## Caenorhabditis elegans lfi-1 (Lin-5 (Five) Interacting protein) [H2L0I3]

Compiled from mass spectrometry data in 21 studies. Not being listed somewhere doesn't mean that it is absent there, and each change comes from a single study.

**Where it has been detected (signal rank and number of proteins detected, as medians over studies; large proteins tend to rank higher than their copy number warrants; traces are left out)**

young adult; no. 78 of 5200 (2 studies, 32 to 120)
whole animal; no. 210 of 4700 (4 studies, 150 to 520)
whole organism; no. 280 of 3800 (7 studies, 9 to 2200)
intestine; no. 290 of 2100 (1 study)
whole body; no. 780 of 5100 (4 studies, 660 to 800)
whole worm; no. 530 of 1400 (1 study)
adult worm; no. 1200 of 2100 (1 study)
L4 larva; no. 1200 of 1700 (1 study)

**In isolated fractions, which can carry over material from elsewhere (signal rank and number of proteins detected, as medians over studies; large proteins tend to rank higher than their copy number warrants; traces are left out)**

whole animal, polysomes; no. 220 of 2900 (1 study)
whole animal, insoluble fraction; no. 840 of 3900 (1 study)

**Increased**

adult day 10 vs adult day 1, in single whole adult Caenorhabditis elegans worms: 8.3x (n=10)
adult day 5 vs adult day 1, in single whole adult Caenorhabditis elegans worms: 5.4x (n=11)
day 6 vs day 0, wild type, in insoluble protein aggregates from Caenorhabditis elegans: 3.4x (n=3)
day 5 vs day 1 of adulthood, wild type, in whole adult C. elegans worms: 2.5x (n=4)
day 15 vs day 1 of adulthood, wild type, in whole adult C. elegans worms: 2.6x (n=4)
daf-2(e1370) vs wild type, both at day 15 of adulthood, in whole adult C. elegans worms: 1.7x (n=4)
adult day 12 vs adult day 2, both control RNAi, in whole adult Caenorhabditis elegans worms fed E. coli HT115: 2.4x (n=5)
cisplatin (300 ug/ml, 6 h) vs untreated, in 1-day-old adult Caenorhabditis elegans wild-type worms: 1.4x (n=4)

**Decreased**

vhl-1(ok161) mutant vs wild type, in young adult Caenorhabditis elegans worms: 2.4x (n=3)

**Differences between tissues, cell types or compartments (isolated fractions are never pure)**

gonad vs intestine, single-worm tissue, in Caenorhabditis elegans: quantified only in intestine, 1 worm (n=6)